GDH3 – Glutamate dehydrogenase, Candida albicans

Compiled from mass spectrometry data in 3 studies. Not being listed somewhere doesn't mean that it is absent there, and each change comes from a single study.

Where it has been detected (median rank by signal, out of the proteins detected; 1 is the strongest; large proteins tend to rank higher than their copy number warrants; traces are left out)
- bone marrow-derived macrophages (Mus musculus with Candida albicans) | #500 of 9300 (1 study)
- cultured cells | #360 of 3800 (2 studies, 78 to 650)

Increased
- 15 min copper stress vs before copper, wild type, in Candida albicans cells: 1.9× (n=3)
- 60 min copper stress vs before copper, wild type, in Candida albicans cells: 2.8× (n=2)

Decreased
- Lee medium vs YNB minimal medium, in Candida albicans SC5314 cells: 1.7× (n=4)
- Spider medium vs YNB minimal medium, in Candida albicans SC5314 cells: 5.3× (n=4)